**Vibrio parahaemolyticus panC, pantoate--beta-alanine ligase**

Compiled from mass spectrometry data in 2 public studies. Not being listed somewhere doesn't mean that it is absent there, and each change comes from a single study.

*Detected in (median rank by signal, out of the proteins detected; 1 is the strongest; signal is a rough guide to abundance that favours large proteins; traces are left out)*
  biofilm | rank 260 of 1600 (1 study)
  cultured cells | rank 480 of 2200 (1 study)

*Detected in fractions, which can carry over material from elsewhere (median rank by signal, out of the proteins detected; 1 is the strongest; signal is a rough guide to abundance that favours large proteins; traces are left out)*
  cultured cells, culture medium | rank 360 of 1200 (1 study)